MRTO4 – mRNA turnover protein 4 homolog, Bos taurus [A4FV84]

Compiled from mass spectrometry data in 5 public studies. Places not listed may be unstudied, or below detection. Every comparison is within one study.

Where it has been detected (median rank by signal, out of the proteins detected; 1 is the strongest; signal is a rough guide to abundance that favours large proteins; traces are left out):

myoblasts; no. 590 of 4800 (1 study)
soft palate epithelial cells (Bos taurus with Foot-and-mouth disease virus); no. 620 of 2400 (1 study)
MDBK cells (Bos taurus with Caprine alphaherpesvirus 1); no. 1200 of 3100 (1 study)
MDBK cells; no. 1300 of 3100 (1 study)
peripheral blood lymphocytes; no. 1100 of 1900 (1 study)
blastocyst; no. 1300 of 2300 (1 study)

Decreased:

conventional differentiation medium vs undifferentiated myoblasts in myoblast medium — primary bovine myoblast lines derived from skeletal muscle and expanded in culture — 1.7x (n=2)